## Pseudomonas aeruginosa PA2018 (Efflux pump membrane transporter)

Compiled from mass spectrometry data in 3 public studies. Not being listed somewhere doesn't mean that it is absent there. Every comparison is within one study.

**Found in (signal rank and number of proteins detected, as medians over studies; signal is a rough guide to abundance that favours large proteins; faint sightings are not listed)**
cultured cells (Pseudomonas aeruginosa with Pseudomonas phage WCHPA-P1)	#2100 of 3400 (1 study)
cultured cells (Pseudomonas aeruginosa with Pseudomonas phage phiKZ)	#2100 of 3300 (1 study)

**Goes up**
carbenicillin (4 h) vs untreated 4 h control — Pseudomonas aeruginosa clinical isolate LESB58 grown in cation-adjusted Mueller-Hinton broth — 2.4× (n=4)